# Glutamine--fructose-6-phosphate aminotransferase [isomerizing] (glmS) in Flavobacterium johnsoniae

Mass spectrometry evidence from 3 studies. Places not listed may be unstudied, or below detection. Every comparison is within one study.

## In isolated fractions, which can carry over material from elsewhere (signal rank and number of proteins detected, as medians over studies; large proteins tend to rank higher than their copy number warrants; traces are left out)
- cultured cells, soluble fraction — no. 41 of 2400 (1 study)
- cultured cells, culture medium — no. 210 of 1200 (1 study)
- cultured cells, membranes — no. 260 of 1700 (2 studies, 130 to 390)
- cultured cells, outer membrane — no. 470 of 1800 (1 study)